Metabolites identified in uninoculated spent coffee grounds incubated as a control

Spent coffee grounds, the residue left after brewing, were incubated without bacteria over eight days to serve as the baseline for fermentation with Paenibacillus species. The grounds were extracted with methanol and analysed by liquid chromatography–tandem mass spectrometry in positive ion mode. Compounds were named by matching fragment spectra against public spectral libraries, so only a small fraction of what the grounds contain gets a name.

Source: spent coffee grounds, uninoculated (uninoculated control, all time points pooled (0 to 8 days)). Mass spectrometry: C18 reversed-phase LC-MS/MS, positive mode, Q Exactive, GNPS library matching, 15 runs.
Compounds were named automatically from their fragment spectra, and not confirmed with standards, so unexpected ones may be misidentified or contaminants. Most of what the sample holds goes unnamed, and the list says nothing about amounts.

| molecule | runs identified in |
| --- | --- |
| Chlorogenic acid | 13/15 |
| Citric acid | 13/15 |
| 3,4-Dimethoxycinnamic acid | 12/15 |
| pyroGlu-Pro | 12/15 |
| Phenylalanine | 2/15 |

Chlorogenic acid and the related 3,4-dimethoxycinnamic acid are typical coffee phenolics, and citric acid is a well-known coffee acid that survives brewing. pyroGlu-Pro is a dipeptide with an N-terminal pyroglutamate, of the kind that can form from protein breakdown during roasting.